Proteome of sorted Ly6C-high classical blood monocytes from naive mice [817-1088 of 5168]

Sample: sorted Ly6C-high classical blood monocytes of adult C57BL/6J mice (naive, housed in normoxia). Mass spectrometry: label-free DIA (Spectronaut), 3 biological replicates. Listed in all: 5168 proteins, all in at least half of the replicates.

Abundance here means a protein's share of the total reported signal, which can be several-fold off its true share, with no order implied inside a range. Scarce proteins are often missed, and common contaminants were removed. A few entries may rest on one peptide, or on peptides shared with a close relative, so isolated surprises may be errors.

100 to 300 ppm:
symbol	accession	description
Abracl	Q4KML4	Costars family protein ABRACL
Acads	Q07417	Short-chain specific acyl-CoA dehydrogenase, mitochondrial
Add3	Q9QYB5	Gamma-adducin
Adrm1	Q9JKV1	Proteasomal ubiquitin receptor ADRM1
Aip	O08915	AH receptor-interacting protein
Akt1	P31750	RAC-alpha serine/threonine-protein kinase
Aldh3b1	Q80VQ0	Aldehyde dehydrogenase family 3 member B1
Anxa11	P97384	Annexin A11
Ap1m1	P35585	AP-1 complex subunit mu-1
Ap2b1	Q9DBG3	AP-2 complex subunit beta
Apbb1ip	Q8R5A3	Amyloid beta A4 precursor protein-binding family B member 1-interacting protein
Atox1	O08997	Copper transport protein ATOX1
Atp6v1e1	P50518	V-type proton ATPase subunit E 1
Baz1b	Q9Z277	Tyrosine-protein kinase BAZ1B
Blvra	Q9CY64	Biliverdin reductase A
C1qbp	O35658	Complement component 1 Q subcomponent-binding protein, mitochondrial
Cd44	P15379	CD44 antigen
Cdc5l	Q6A068	Cell division cycle 5-like protein
Cebpb	P28033	CCAAT/enhancer-binding protein beta
Cnpy2	Q9QXT0	Protein canopy homolog 2
Ctsb	P10605	Cathepsin B
Dazap1	Q9JII5	DAZ-associated protein 1
Dbi	P31786	Acyl-CoA-binding protein
Ddi2	A2ADY9	Protein DDI1 homolog 2
Ddx6	P54823	Probable ATP-dependent RNA helicase DDX6
Dkc1	Q9ESX5	H/ACA ribonucleoprotein complex subunit DKC1
Dock11	A2AF47	Dedicator of cytokinesis protein 11
Dok3	Q9QZK7	Docking protein 3
Drap1	Q9D6N5	Dr1-associated corepressor
Echs1	Q8BH95	Enoyl-CoA hydratase, mitochondrial
Eif2a	Q8BJW6	Eukaryotic translation initiation factor 2A
Eif2s2	Q99L45	Eukaryotic translation initiation factor 2 subunit 2
Eif3k	Q9DBZ5	Eukaryotic translation initiation factor 3 subunit K
Eif4g1	Q6NZJ6	Eukaryotic translation initiation factor 4 gamma 1
Eif6	O55135	Eukaryotic translation initiation factor 6
Elob	P62869	Elongin-B
Etf1	Q8BWY3	Eukaryotic peptide chain release factor subunit 1
Ezr	P26040	Ezrin
Fis1	Q9CQ92	Mitochondrial fission 1 protein
Fkbp4	P30416	Peptidyl-prolyl cis-trans isomerase FKBP4
Glb1	P23780	Beta-galactosidase
Glipr2	Q9CYL5	Golgi-associated plant pathogenesis-related protein 1
Gls	D3Z7P3	Glutaminase kidney isoform, mitochondrial
Glyr1	Q922P9	Cytokine-like nuclear factor N-PAC
Gnaq	P21279	Guanine nucleotide-binding protein G(q) subunit alpha
Gp1ba	O35930	Platelet glycoprotein Ib alpha chain
Grk2	Q99MK8	Beta-adrenergic receptor kinase 1
Gusb	P12265	Beta-glucuronidase
Hadha	Q8BMS1	Trifunctional enzyme subunit alpha, mitochondrial
Iars1	Q8BU30	Isoleucine--tRNA ligase, cytoplasmic
Ifitm3	Q9CQW9	Interferon-induced transmembrane protein 3
Ilf3	Q9Z1X4	Interleukin enhancer-binding factor 3
Lrp1	Q91ZX7	Prolow-density lipoprotein receptor-related protein 1
Mapk14	P47811	Mitogen-activated protein kinase 14
Mpp1	P70290	55 kDa erythrocyte membrane protein
Mtpn	P62774	Myotrophin
Naca	P70670	Nascent polypeptide-associated complex subunit alpha, muscle-specific form
Nampt	Q99KQ4	Nicotinamide phosphoribosyltransferase
Nap1l1	P28656	Nucleosome assembly protein 1-like 1
Nap1l4	Q78ZA7	Nucleosome assembly protein 1-like 4
Ngp	O08692	Neutrophilic granule protein
Nop56	Q9D6Z1	Nucleolar protein 56
Numa1	E9Q7G0	Nuclear mitotic apparatus protein 1
Pacsin2	Q9WVE8	Protein kinase C and casein kinase substrate in neurons protein 2
Parp1	P11103	Poly [ADP-ribose] polymerase 1
Pck2	Q8BH04	Phosphoenolpyruvate carboxykinase [GTP], mitochondrial
Pfkp	Q9WUA3	ATP-dependent 6-phosphofructokinase, platelet type
Ppid	Q9CR16	Peptidyl-prolyl cis-trans isomerase D
Psmb9	P28076	Proteasome subunit beta type-9
Psmd12	Q9D8W5	26S proteasome non-ATPase regulatory subunit 12
Psmd13	Q9WVJ2	26S proteasome non-ATPase regulatory subunit 13
Psmd3	P14685	26S proteasome non-ATPase regulatory subunit 3
Psmg2	Q9EST4	Proteasome assembly chaperone 2
Ptpn1	P35821	Tyrosine-protein phosphatase non-receptor type 1
Rad23b	P54728	UV excision repair protein RAD23 homolog B
Rars1	Q9D0I9	Arginine--tRNA ligase, cytoplasmic
Rbm25	B2RY56	RNA-binding protein 25
Rbmxl1	Q91VM5	RNA binding motif protein, X-linked-like-1
Rgs18	Q99PG4	Regulator of G-protein signaling 18
Rpa1	Q8VEE4	Replication protein A 70 kDa DNA-binding subunit
Rpl24	Q8BP67	Large ribosomal subunit protein eL24
Rpl38	Q9JJI8	Large ribosomal subunit protein eL38
Rtcb	Q99LF4	RNA-splicing ligase RtcB homolog
Safb	D3YXK2	Scaffold attachment factor B1
Sf3b4	Q8QZY9	Splicing factor 3B subunit 4
Sh3bgrl	Q9JJU8	Adapter Sh3bgrl
Sh3kbp1	Q8R550	SH3 domain-containing kinase-binding protein 1
Slfn5	Q8CBA2	Schlafen family member 5
Slk	O54988	STE20-like serine/threonine-protein kinase
Smarca4	Q3TKT4	SWI/SNF-related matrix-associated actin-dependent regulator of chromatin subfamily A member 4
Smarcc1	P97496	SWI/SNF complex subunit SMARCC1
Smarcd2	Q99JR8	SWI/SNF-related matrix-associated actin-dependent regulator of chromatin subfamily D member 2
Smc3	Q9CW03	Structural maintenance of chromosomes protein 3
Snrpg	P62309	Small nuclear ribonucleoprotein G
Snx2	Q9CWK8	Sorting nexin-2
Spcs2	Q9CYN2	Signal peptidase complex subunit 2
Spcs3	Q6ZWQ7	Signal peptidase complex subunit 3
Spn	P15702	Leukosialin
St13	Q99L47	Hsc70-interacting protein
Stxbp2	Q64324	Syntaxin-binding protein 2
Tbc1d15	Q9CXF4	TBC1 domain family member 15
Tbx20	Q9ES03	T-box transcription factor TBX20
Thop1	Q8C1A5	Thimet oligopeptidase
Tmed9	Q99KF1	Transmembrane emp24 domain-containing protein 9
Tomm34	Q9CYG7	Mitochondrial import receptor subunit TOM34
Top2a	Q01320	DNA topoisomerase 2-alpha
Trap1	Q9CQN1	Heat shock protein 75 kDa, mitochondrial
Tubb3	Q9ERD7	Tubulin beta-3 chain
Tubgcp4	Q9D4F8	Gamma-tubulin complex component 4
Uaca	Q8CGB3	Uveal autoantigen with coiled-coil domains and ankyrin repeats
Uba2	Q9Z1F9	SUMO-activating enzyme subunit 2
Ube2i	P63280	SUMO-conjugating enzyme UBC9
Ube2v1	Q9CZY3	Ubiquitin-conjugating enzyme E2 variant 1
Vps29	Q9QZ88	Vacuolar protein sorting-associated protein 29
Xirp2	Q4U4S6	Xin actin-binding repeat-containing protein 2

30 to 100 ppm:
gene name	protein id	protein
Abcf1	Q6P542	ATP-binding cassette sub-family F member 1
Abi1	Q8CBW3	Abl interactor 1
Acaa1a	Q921H8	3-ketoacyl-CoA thiolase A, peroxisomal
Acadl	P51174	Long-chain specific acyl-CoA dehydrogenase, mitochondrial
Acot9	Q9R0X4	Acyl-coenzyme A thioesterase 9, mitochondrial
Acp1	Q9D358	Low molecular weight phosphotyrosine protein phosphatase
Acp5	Q05117	Tartrate-resistant acid phosphatase type 5
Actl6a	Q9Z2N8	Actin-like protein 6A
Actn4	P57780	Alpha-actinin-4
Adgre5	Q9Z0M6	Adhesion G protein-coupled receptor E5
Ahsa1	Q8BK64	Activator of 90 kDa heat shock protein ATPase homolog 1
Aifm1	Q9Z0X1	Apoptosis-inducing factor 1, mitochondrial
Aimp1	P31230	Aminoacyl tRNA synthase complex-interacting multifunctional protein 1
Ak2	Q9WTP6	Adenylate kinase 2, mitochondrial
Ank1	Q02357	Ankyrin-1
Apex1	P28352	DNA repair nuclease/redox regulator APEX1
Arap1	Q4LDD4	Arf-GAP with Rho-GAP domain, ANK repeat and PH domain-containing protein 1
Arf5	P84084	ADP-ribosylation factor 5
Arglu1	Q3UL36	Arginine and glutamate-rich protein 1
Arpc5l	Q9D898	Actin-related protein 2/3 complex subunit 5-like protein
Atf1	P81269	Cyclic AMP-dependent transcription factor ATF-1
Atp5f1e	P56382	ATP synthase F(1) complex subunit epsilon, mitochondrial
Atp5pd	Q9DCX2	ATP synthase peripheral stalk subunit d, mitochondrial
Atp6v0a1	Q9Z1G4	V-type proton ATPase 116 kDa subunit a 1
Atp6v1h	Q8BVE3	V-type proton ATPase subunit H
Atxn2l	Q7TQH0	Ataxin-2-like protein
Bcas2	Q9D287	Pre-mRNA-splicing factor SPF27
Brk1	Q91VR8	Protein BRICK1
Brpf1	B2RRD7	Peregrin
Btf3	Q64152	Transcription factor BTF3
Casp1	P29452	Caspase-1
Cast	P51125	Calpastatin
Cat	P24270	Catalase
Cbl	P22682	E3 ubiquitin-protein ligase CBL
Cept1	Q8BGS7	Choline/ethanolaminephosphotransferase 1
Cnot2	Q8C5L3	CCR4-NOT transcription complex subunit 2
Cope	O89079	Coatomer subunit epsilon
Cpne1	Q8C166	Copine-1
Cyb5r3	Q9DCN2	NADH-cytochrome b5 reductase 3
Ddx1	Q91VR5	ATP-dependent RNA helicase DDX1
Dhrs1	Q99L04	Dehydrogenase/reductase SDR family member 1
Dnajc3	Q91YW3	DnaJ homolog subfamily C member 3
Dnajc9	Q91WN1	DnaJ homolog subfamily C member 9
Dock10	Q8BZN6	Dedicator of cytokinesis protein 10
Dpm1	O70152	Dolichol-phosphate mannosyltransferase subunit 1
Dync1i2	O88487	Cytoplasmic dynein 1 intermediate chain 2
Dynll1	P63168	Dynein light chain 1, cytoplasmic
Ebna1bp2	Q9D903	Probable rRNA-processing protein EBP2
Edf1	Q9JMG1	Endothelial differentiation-related factor 1
Efhd2	Q9D8Y0	EF-hand domain-containing protein D2
Eif1	P48024	Eukaryotic translation initiation factor 1
Eif3m	Q99JX4	Eukaryotic translation initiation factor 3 subunit M
Epb41	P48193	Protein 4.1
Ero1a	Q8R180	ERO1-like protein alpha
Erp44	Q9D1Q6	Endoplasmic reticulum resident protein 44
Evi2b	Q8VD58	Protein EVI2B
Farsa	Q8C0C7	Phenylalanine--tRNA ligase alpha subunit
Farsb	Q9WUA2	Phenylalanine--tRNA ligase beta subunit
Fasn	P19096	Fatty acid synthase
Fcer1g	P20491	High affinity immunoglobulin epsilon receptor subunit gamma
Fsip2	A2ARZ3	Fibrous sheath-interacting protein 2
Ftl1	P29391	Ferritin light chain 1
Ggh	Q9Z0L8	Gamma-glutamyl hydrolase
Git2	Q9JLQ2	ARF GTPase-activating protein GIT2
Gmfg	Q9ERL7	Glia maturation factor gamma
Gnai3	Q9DC51	Guanine nucleotide-binding protein G(i) subunit alpha-3
Grpel1	Q99LP6	GrpE protein homolog 1, mitochondrial
Gstp1	P19157	Glutathione S-transferase P 1
Gvin1	Q80SU7	Interferon-induced very large GTPase 1
H3c2	P84228	Histone H3.2
Hdlbp	Q8VDJ3	Vigilin
Hnrnpdl	Q9Z130	Heterogeneous nuclear ribonucleoprotein D-like
Hnrnpul1	Q8VDM6	Heterogeneous nuclear ribonucleoprotein U-like protein 1
Hp	Q61646	Haptoglobin
Ilk	O55222	Scaffold protein ILK
Impa1	O55023	Inositol monophosphatase 1
Impdh2	P24547	Inosine-5'-monophosphate dehydrogenase 2
Itgb1	P09055	Integrin beta-1
Itgb3	O54890	Integrin beta-3
Lamtor4	Q8CF66	Ragulator complex protein LAMTOR4
Larp1	Q6ZQ58	La-related protein 1
Lcp2	Q60787	Lymphocyte cytosolic protein 2
Lrrfip1	Q3UZ39	Leucine-rich repeat flightless-interacting protein 1
Maea	Q4VC33	E3 ubiquitin-protein transferase MAEA
Map2k1	P31938	Dual specificity mitogen-activated protein kinase kinase 1
Me2	Q99KE1	NAD-dependent malic enzyme, mitochondrial
Mki67	E9PVX6	Proliferation marker protein Ki-67
Mndal	D0QMC3	Myeloid cell nuclear differentiation antigen-like protein
Mrpl12	Q9DB15	Large ribosomal subunit protein bL12m
Mrps5	Q99N87	Small ribosomal subunit protein uS5m
Mthfd1	Q922D8	C-1-tetrahydrofolate synthase, cytoplasmic
Myl9	Q9CQ19	Myosin regulatory light polypeptide 9
Myo5a	Q99104	Unconventional myosin-Va
Nckap1l	Q8K1X4	Nck-associated protein 1-like
Ndufa10	Q99LC3	NADH dehydrogenase [ubiquinone] 1 alpha subcomplex subunit 10, mitochondrial
Ndufa2	Q9CQ75	NADH dehydrogenase [ubiquinone] 1 alpha subcomplex subunit 2
Ndufs3	Q9DCT2	NADH dehydrogenase [ubiquinone] iron-sulfur protein 3, mitochondrial
Ndufv2	Q9D6J6	NADH dehydrogenase [ubiquinone] flavoprotein 2, mitochondrial
Nop58	Q6DFW4	Nucleolar protein 58
Nup93	Q8BJ71	Nuclear pore complex protein Nup93
Pcyt1a	P49586	Choline-phosphate cytidylyltransferase A
Pdap1	Q3UHX2	28 kDa heat- and acid-stable phosphoprotein
Pfas	Q5SUR0	Phosphoribosylformylglycinamidine synthase
Plek	Q9JHK5	Pleckstrin
Polr2k	Q63871	DNA-directed RNA polymerases I, II, and III subunit RPABC4
Ppih	Q9D868	Peptidyl-prolyl cis-trans isomerase H
Prcp	Q7TMR0	Lysosomal Pro-X carboxypeptidase
Prpf40a	Q9R1C7	Pre-mRNA-processing factor 40 homolog A
Psap	Q61207	Prosaposin
Psmb2	Q9R1P3	Proteasome subunit beta type-2
Psmc2	P46471	26S proteasome regulatory subunit 7
Psmd8	Q9CX56	26S proteasome non-ATPase regulatory subunit 8
Pspc1	Q8R326	Paraspeckle component 1
Ptpa	P58389	Serine/threonine-protein phosphatase 2A activator
Rab1b	Q9D1G1	Ras-related protein Rab-1B
Raver1	Q9CW46	Ribonucleoprotein PTB-binding 1
Rbm14	Q8C2Q3	RNA-binding protein 14
Rbx1	P62878	E3 ubiquitin-protein ligase RBX1
Rnf213	E9Q555	E3 ubiquitin-protein ligase RNF213
Rnps1	Q99M28	RNA-binding protein with serine-rich domain 1
Rpl32	P62911	Large ribosomal subunit protein eL32
RTRAF	Q9CQE8	RNA transcription, translation and transport factor protein
S100a13	P97352	Protein S100-A13
Sdhb	Q9CQA3	Succinate dehydrogenase [ubiquinone] iron-sulfur subunit, mitochondrial
Sec61a1	P61620	Protein transport protein Sec61 subunit alpha isoform 1
Septin11	Q8C1B7	Septin-11
Septin6	Q9R1T4	Septin-6
Serpinb1a	Q9D154	Leukocyte elastase inhibitor A
Sf3b6	P59708	Splicing factor 3B subunit 6
Sfxn3	Q91V61	Sideroflexin-3
Slc25a13	Q9QXX4	Electrogenic aspartate/glutamate antiporter SLC25A13, mitochondrial
Slc44a3	Q921V7	Choline transporter-like protein 3
Smarce1	O54941	SWI/SNF-related matrix-associated actin-dependent regulator of chromatin subfamily E member 1
Sp110	Q8BVK9	Sp110 nuclear body protein
Srp14	P16254	Signal recognition particle 14 kDa protein
Srsf5	O35326	Serine/arginine-rich splicing factor 5
Srsf9	Q9D0B0	Serine/arginine-rich splicing factor 9
Sting1	Q3TBT3	Stimulator of interferon genes protein
Stom	P54116	Stomatin
Stt3a	P46978	Dolichyl-diphosphooligosaccharide--protein glycosyltransferase subunit STT3A
Stt3b	Q3TDQ1	Dolichyl-diphosphooligosaccharide--protein glycosyltransferase subunit STT3B
Suclg2	Q9Z2I8	Succinate--CoA ligase [GDP-forming] subunit beta, mitochondrial
Synrg	Q5SV85	Synergin gamma
Tcea1	P10711	Transcription elongation factor A protein 1
Timm13	P62075	Mitochondrial import inner membrane translocase subunit Tim13
Timm50	Q9D880	Mitochondrial import inner membrane translocase subunit TIM50
Tmem43	Q9DBS1	Transmembrane protein 43
Tmx3	Q8BXZ1	Protein disulfide-isomerase TMX3
Tnpo1	Q8BFY9	Transportin-1
Tpr	F6ZDS4	Nucleoprotein TPR
Twf2	Q9Z0P5	Twinfilin-2
U2surp	Q6NV83	U2 snRNP-associated SURP motif-containing protein
Uqcrb	Q9D855	Cytochrome b-c1 complex subunit 7
Usp7	Q6A4J8	Ubiquitin carboxyl-terminal hydrolase 7
Vasp	P70460	Vasodilator-stimulated phosphoprotein
Vps26a	P40336	Vacuolar protein sorting-associated protein 26A
Xpo1	Q6P5F9	Exportin-1